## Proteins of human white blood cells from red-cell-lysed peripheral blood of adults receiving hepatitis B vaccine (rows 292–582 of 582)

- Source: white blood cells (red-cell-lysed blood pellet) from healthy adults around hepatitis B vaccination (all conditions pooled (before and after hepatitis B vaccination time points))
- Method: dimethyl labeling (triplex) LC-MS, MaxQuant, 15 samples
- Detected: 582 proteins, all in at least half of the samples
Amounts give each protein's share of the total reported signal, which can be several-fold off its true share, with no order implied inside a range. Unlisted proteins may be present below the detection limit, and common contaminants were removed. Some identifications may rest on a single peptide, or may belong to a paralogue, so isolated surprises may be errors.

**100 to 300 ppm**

| Symbol | Name |
| --- | --- |
| ADGRG3 | Adhesion G protein-coupled receptor G3 |
| ADISSP | Adipose-secreted signaling protein |
| ANK1 | Ankyrin-1 |
| ANPEP | Aminopeptidase N |
| APMAP | Adipocyte plasma membrane-associated protein |
| ATP5PD | ATP synthase peripheral stalk subunit d, mitochondrial |
| BASP1 | Brain acid soluble protein 1 |
| BID | BH3-interacting domain death agonist |
| CAMP | Cathelicidin antimicrobial peptide |
| CASP1 | Caspase-1 |
| CCT4 | T-complex protein 1 subunit delta |
| CDT1 | DNA replication factor Cdt1 |
| CEACAM6 | Cell adhesion molecule CEACAM6 |
| CMPK1 | UMP-CMP kinase |
| COX5A | Cytochrome c oxidase subunit 5A, mitochondrial |
| CPNE1 | Copine-1 |
| CSTB | Cystatin-B |
| CTSD | Cathepsin D |
| CUTA | Protein CutA |
| DDT/DDTL | D-dopachrome decarboxylase |
| DOK3 | Docking protein 3 |
| DYSF | Dysferlin |
| EEF1G | Elongation factor 1-gamma |
| EHD1 | EH domain-containing protein 1 |
| EPX | Eosinophil peroxidase |
| ETHE1 | Persulfide dioxygenase ETHE1, mitochondrial |
| EZR | Ezrin |
| FLII | Protein flightless-1 homolog |
| FLOT1 | Flotillin-1 |
| FUBP1 | Far upstream element-binding protein 1 |
| GATD3 | Glutamine amidotransferase-like class 1 domain-containing protein 3, mitochondrial |
| GLOD4 | Glyoxalase domain-containing protein 4 |
| GP1BA | Platelet glycoprotein Ib alpha chain |
| GPSM3 | G-protein-signaling modulator 3 |
| GRB2 | Growth factor receptor-bound protein 2 |
| H3-3A | Histone H3.3 |
| H3C1 | Histone H3.1 |
| H3C15 | Histone H3.2 |
| HEBP2 | Heme-binding protein 2 |
| HLA-A | HLA class I histocompatibility antigen, A alpha chain |
| HMGB2 | High mobility group protein B2 |
| HNRNPM | Heterogeneous nuclear ribonucleoprotein M |
| HSP90AB1 | Heat shock protein HSP 90-beta |
| ICAM3 | Intercellular adhesion molecule 3 |
| KHDRBS1 | KH domain-containing, RNA-binding, signal transduction-associated protein 1 |
| LAMP1 | Lysosome-associated membrane glycoprotein 1 |
| LRRFIP1 | Leucine-rich repeat flightless-interacting protein 1 |
| MGAM | Maltase-glucoamylase |
| MSRA | Mitochondrial peptide methionine sulfoxide reductase |
| NAP1L4 | Nucleosome assembly protein 1-like 4 |
| NCL | Nucleolin |
| OTUB1 | Ubiquitin thioesterase OTUB1 |
| PAFAH1B2 | Platelet-activating factor acetylhydrolase IB subunit alpha2 |
| PPBP | Platelet basic protein |
| PPP1CA/PPP1CC/PPP1CB | Serine/threonine-protein phosphatase PP1-alpha catalytic subunit |
| PSAP | Prosaposin |
| PSMC3 | 26S proteasome regulatory subunit 6A |
| PTPRJ | Receptor-type tyrosine-protein phosphatase eta |
| QPCT | Glutaminyl-peptide cyclotransferase |
| RAB27B | Ras-related protein Rab-27B |
| RAB3D/RAB3A | Ras-related protein Rab-3D |
| RHOA/RHOC/RHOB | Transforming protein RhoA |
| RNH1 | Ribonuclease inhibitor |
| SAMHD1 | Deoxynucleoside triphosphate triphosphohydrolase SAMHD1 |
| SEPTIN6 | Septin-6 |
| SFPQ | Splicing factor, proline- and glutamine-rich |
| SNRPD3 | Small nuclear ribonucleoprotein Sm D3 |
| SPTA1 | Spectrin alpha chain, erythrocytic 1 |
| SPTAN1 | Spectrin alpha chain, non-erythrocytic 1 |
| SPTBN1 | Spectrin beta chain, non-erythrocytic 1 |
| SRGN | Serglycin |
| ST13 | Hsc70-interacting protein |
| SYK | Tyrosine-protein kinase SYK |
| USP5 | Ubiquitin carboxyl-terminal hydrolase 5 |

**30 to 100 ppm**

| Gene | Description |
| --- | --- |
| ABHD14B | Putative protein-lysine deacylase ABHD14B |
| ACAT1 | Acetyl-CoA acetyltransferase, mitochondrial |
| ACIN1 | Apoptotic chromatin condensation inducer in the nucleus |
| ACTBL2 | Beta-actin-like protein 2 |
| ADGRE5 | Adhesion G protein-coupled receptor E5 |
| AIF1 | Allograft inflammatory factor 1 |
| ANP32E | Acidic leucine-rich nuclear phosphoprotein 32 family member E |
| ARHGAP25 | Rho GTPase-activating protein 25 |
| ARHGAP9 | Rho GTPase-activating protein 9 |
| ARHGEF1 | Rho guanine nucleotide exchange factor 1 |
| ARPC5L | Actin-related protein 2/3 complex subunit 5-like protein |
| ARSA | Arylsulfatase A |
| ASAH1 | Acid ceramidase |
| ASAP1 | Arf-GAP with SH3 domain, ANK repeat and PH domain-containing protein 1 |
| ATP5PF | ATP synthase peripheral stalk subunit F6, mitochondrial |
| ATP6V1A | V-type proton ATPase catalytic subunit A |
| BANF1 | Barrier-to-autointegration factor |
| BAX | Apoptosis regulator BAX |
| BIN2 | Bridging integrator 2 |
| C1QBP | Complement component 1 Q subcomponent-binding protein, mitochondrial |
| CARHSP1 | Calcium-regulated heat-stable protein 1 |
| CCT3 | T-complex protein 1 subunit gamma |
| CCT5 | T-complex protein 1 subunit epsilon |
| CD14 | Monocyte differentiation antigen CD14 |
| CLU | Clusterin |
| COPE | Coatomer subunit epsilon |
| COX5B | Cytochrome c oxidase subunit 5B, mitochondrial |
| CPPED1 | Serine/threonine-protein phosphatase CPPED1 |
| CR1/CR1L | Complement receptor type 1 |
| CRKL | Crk-like protein |
| CS | Citrate synthase, mitochondrial |
| CSK | Tyrosine-protein kinase CSK |
| CSNK2B | Casein kinase II subunit beta |
| CYC1 | Cytochrome c1, heme protein, mitochondrial |
| DCTN1 | Dynactin subunit 1 |
| DDX39B/DDX39A | Spliceosome RNA helicase DDX39B |
| DNM1L | Dynamin-1-like protein |
| DNM2/DNM3 | Dynamin-2 |
| DYNLL2 | Dynein light chain 2, cytoplasmic |
| EIF4H | Eukaryotic translation initiation factor 4H |
| EIF6 | Eukaryotic translation initiation factor 6 |
| ELOC | Elongin-C |
| ENPP4/ENPP7 | Bis(5'-adenosyl)-triphosphatase ENPP4 |
| ERH | Enhancer of rudimentary homolog |
| ESD | S-formylglutathione hydrolase |
| ESYT1 | Extended synaptotagmin-1 |
| EVI2B | Protein EVI2B |
| FABP5 | Fatty acid-binding protein 5 |
| FCAR | Immunoglobulin alpha Fc receptor |
| FEN1 | Flap endonuclease 1 |
| FLOT2 | Flotillin-2 |
| FTH1 | Ferritin heavy chain |
| GALNS | N-acetylgalactosamine-6-sulfatase |
| GIMAP7 | GTPase IMAP family member 7 |
| GLIPR2 | Golgi-associated plant pathogenesis-related protein 1 |
| GNG10/DNAJC25 | Guanine nucleotide-binding protein G(I)/G(S)/G(O) subunit gamma-10 |
| GPX1 | Glutathione peroxidase 1 |
| GSTK1 | Glutathione S-transferase kappa 1 |
| H1-10 | Histone H1.10 |
| H2AZ2/H2AZ1 | Histone H2A.V |
| HBG2/HBG1 | Hemoglobin subunit gamma-2 |
| HINT2 | Adenosine 5'-monophosphoramidase HINT2 |
| HK3/HK2 | Hexokinase-3 |
| HLA-B/HLA-C/HLA-E | HLA class I histocompatibility antigen, B alpha chain |
| HMOX2 | Heme oxygenase 2 |
| HNRNPAB | Heterogeneous nuclear ribonucleoprotein A/B |
| HNRNPF | Heterogeneous nuclear ribonucleoprotein F |
| HNRNPH2 | Heterogeneous nuclear ribonucleoprotein H2 |
| HNRNPR | Heterogeneous nuclear ribonucleoprotein R |
| HPRT1 | Hypoxanthine-guanine phosphoribosyltransferase |
| HSD17B10 | 3-hydroxyacyl-CoA dehydrogenase type-2 |
| HSPE1 | 10 kDa heat shock protein, mitochondrial |
| IDH2 | Isocitrate dehydrogenase [NADP], mitochondrial |
| IQGAP2 | Ras GTPase-activating-like protein IQGAP2 |
| KHSRP | Far upstream element-binding protein 2 |
| LAMTOR1 | Ragulator complex protein LAMTOR1 |
| LAMTOR3 | Ragulator complex protein LAMTOR3 |
| LGALS3 | Galectin-3 |
| LGALSL | Galectin-related protein |
| LILRA3/LILRA1/LILRB2/… | Leukocyte immunoglobulin-like receptor subfamily A member 3 |
| LMNB2 | Lamin-B2 |
| LRG1 | Leucine-rich alpha-2-glycoprotein |
| LSM2 | U6 snRNA-associated Sm-like protein LSm2 |
| LSM8 | U6 snRNA-associated Sm-like protein LSm8 |
| LTBP1 | Latent-transforming growth factor beta-binding protein 1 |
| LYPLA1 | Acyl-protein thioesterase 1 |
| MAN2B1 | Lysosomal alpha-mannosidase |
| MAPRE1 | Microtubule-associated protein RP/EB family member 1 |
| MATR3 | Matrin-3 |
| MDH1 | Malate dehydrogenase, cytoplasmic |
| MIF | Macrophage migration inhibitory factor |
| MOB1A/MOB1B | MOB kinase activator 1A |
| MPP1 | 55 kDa erythrocyte membrane protein |
| MPST | 3-mercaptopyruvate sulfurtransferase |
| MT-CO2 | Cytochrome c oxidase subunit 2 |
| MVP | Major vault protein |
| MYL9 | Myosin regulatory light polypeptide 9 |
| NAPA/NAPB | Alpha-soluble NSF attachment protein |
| NAPRT | Nicotinate phosphoribosyltransferase |
| NME2/NME1 | Nucleoside diphosphate kinase B |
| NQO2 | Ribosyldihydronicotinamide dehydrogenase [quinone] |
| NUMA1 | Nuclear mitotic apparatus protein 1 |
| NUP62 | Nuclear pore glycoprotein p62 |
| NUTF2 | Nuclear transport factor 2 |
| OXSR1 | Serine/threonine-protein kinase OSR1 |
| PAK2/PAK3 | Serine/threonine-protein kinase PAK 2 |
| PARVB/PARVA | Beta-parvin |
| PAXX | Protein PAXX |
| PDLIM1 | PDZ and LIM domain protein 1 |
| PDXK | Pyridoxal kinase |
| PFDN5 | Prefoldin subunit 5 |
| PHB1 | Prohibitin 1 |
| PHPT1 | 14 kDa phosphohistidine phosphatase |
| PITPNM1 | Membrane-associated phosphatidylinositol transfer protein 1 |
| PLEC | Plectin |
| PPA1 | Inorganic pyrophosphatase |
| PPP1R12A | Protein phosphatase 1 regulatory subunit 12A |
| PPP2CB/PPP2CA | Serine/threonine-protein phosphatase 2A catalytic subunit beta isoform |
| PRKCD | Protein kinase C delta type |
| PSMB2 | Proteasome subunit beta type-2 |
| PSMB9 | Proteasome subunit beta type-9 |
| PTPRC | Receptor-type tyrosine-protein phosphatase C |
| PTX3 | Pentraxin-related protein PTX3 |
| RAB11FIP2/RAB11FIP1 | Rab11 family-interacting protein 2 |
| RAB14 | Ras-related protein Rab-14 |
| RAB5B | Ras-related protein Rab-5B |
| RAB5C | Ras-related protein Rab-5C |
| RAB8B/RAB8A | Ras-related protein Rab-8B |
| RAN | GTP-binding nuclear protein Ran |
| RBMX/RBMXL1/RBMXL2/… | RNA-binding motif protein, X chromosome |
| RNASET2 | Ribonuclease T2 |
| RPLP0 | Large ribosomal subunit protein uL10 |
| RPS12 | Small ribosomal subunit protein eS12 |
| RPS28 | Small ribosomal subunit protein eS28 |
| SAR1A/SAR1B | Small COPII coat GTPase SAR1A |
| SDCBP | Syntenin-1 |
| SEPTIN7 | Septin-7 |
| SEPTIN9 | Septin-9 |
| SERPINA3 | Alpha-1-antichymotrypsin |
| SERPINB6 | Serpin B6 |
| SERPINB9 | Serpin B9 |
| SF1 | Splicing factor 1 |
| SH3KBP1 | SH3 domain-containing kinase-binding protein 1 |
| SKP1 | S-phase kinase-associated protein 1 |
| SNRPB/SNRPN | Small nuclear ribonucleoprotein-associated proteins B and B' |
| SPARC | SPARC |
| SSB | Lupus La protein |
| SSR4 | Translocon-associated protein subunit delta |
| STIM1 | Stromal interaction molecule 1 |
| SULT1A1 | Sulfotransferase 1A1 |
| TCIRG1 | V-type proton ATPase 116 kDa subunit a 3 |
| TF | Serotransferrin |
| THEMIS2 | Protein THEMIS2 |
| TMED9 | Transmembrane emp24 domain-containing protein 9 |
| TOM1 | Target of Myb1 membrane trafficking protein |
| TPD52L2 | Tumor protein D54 |
| TSNAX | Translin-associated protein X |
| TXNDC12 | Thioredoxin domain-containing protein 12 |
| TXNDC17 | Thioredoxin domain-containing protein 17 |
| TXNL1 | Thioredoxin-like protein 1 |
| UBE2N | Ubiquitin-conjugating enzyme E2 N |
| UQCRC2 | Cytochrome b-c1 complex subunit 2, mitochondrial |
| USP14 | Ubiquitin carboxyl-terminal hydrolase 14 |
| VAPA | Vesicle-associated membrane protein-associated protein A |
| VPS4A/FIGNL1 | Vacuolar protein sorting-associated protein 4A |
| VPS4B | Vacuolar protein sorting-associated protein 4B |
| XRCC5 | X-ray repair cross-complementing protein 5 |

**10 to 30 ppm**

| Gene | Protein name |
| --- | --- |
| ACAA1 | 3-ketoacyl-CoA thiolase, peroxisomal |
| AIP | AH receptor-interacting protein |
| AKR1A1 | Aldo-keto reductase family 1 member A1 |
| AKR7A2/AKR7A3 | Aflatoxin B1 aldehyde reductase member 2 |
| ALOX5AP | Arachidonate 5-lipoxygenase-activating protein |
| ARHGEF2 | Rho guanine nucleotide exchange factor 2 |
| ATG3 | Ubiquitin-like-conjugating enzyme ATG3 |
| BPGM | Bisphosphoglycerate mutase |
| CIB1 | Calcium and integrin-binding protein 1 |
| COMT | Catechol O-methyltransferase |
| CPSF6 | Cleavage and polyadenylation specificity factor subunit 6 |
| CZIB | CXXC motif containing zinc binding protein |
| DDX3X/DDX3Y | ATP-dependent RNA helicase DDX3X |
| DNAJC9 | DnaJ homolog subfamily C member 9 |
| DPYSL2/CRMP1/DPYSL3 | Dihydropyrimidinase-related protein 2 |
| ECH1 | Delta(3,5)-Delta(2,4)-dienoyl-CoA isomerase, mitochondrial |
| ELMO1 | Engulfment and cell motility protein 1 |
| FKBP1A | Peptidyl-prolyl cis-trans isomerase FKBP1A |
| GANAB | Neutral alpha-glucosidase AB |
| GET3 | ATPase GET3 |
| GGH | Gamma-glutamyl hydrolase |
| HCK/FYN/LYN | Tyrosine-protein kinase HCK |
| HPCAL1 | Hippocalcin-like protein 1 |
| ILF2 | Interleukin enhancer-binding factor 2 |
| ILF3 | Interleukin enhancer-binding factor 3 |
| LAMTOR2 | Ragulator complex protein LAMTOR2 |
| LRRC59 | Leucine-rich repeat-containing protein 59 |
| MGLL | Monoglyceride lipase |
| NDUFV2 | NADH dehydrogenase [ubiquinone] flavoprotein 2, mitochondrial |
| PDCD4 | Programmed cell death protein 4 |
| PFDN2 | Prefoldin subunit 2 |
| PLCG2 | 1-phosphatidylinositol 4,5-bisphosphate phosphodiesterase gamma-2 |
| POLR2C | DNA-directed RNA polymerase II subunit RPB3 |
| PPP6R1 | Serine/threonine-protein phosphatase 6 regulatory subunit 1 |
| PSMA4 | Proteasome subunit alpha type-4 |
| PSMD8 | 26S proteasome non-ATPase regulatory subunit 8 |
| RAB44 | Ras-related protein Rab-44 |
| RAB6A/RAB6B/RAB6D/… | Ras-related protein Rab-6A |
| RPS10 | Small ribosomal subunit protein eS10 |
| RPS2 | Small ribosomal subunit protein uS5 |
| S100A6 | Protein S100-A6 |
| SH3GLB1 | Endophilin-B1 |
| SNRPG | Small nuclear ribonucleoprotein G |
| SRSF1 | Serine/arginine-rich splicing factor 1 |
| TPR | Nucleoprotein TPR |
| TRIM23 | E3 ubiquitin-protein ligase TRIM23 |
| UBE2V1 | Ubiquitin-conjugating enzyme E2 variant 1 |
| VDAC1 | Non-selective voltage-gated ion channel VDAC1 |
| VPS37B | Vacuolar protein sorting-associated protein 37B |
| YARS1 | Tyrosine--tRNA ligase, cytoplasmic |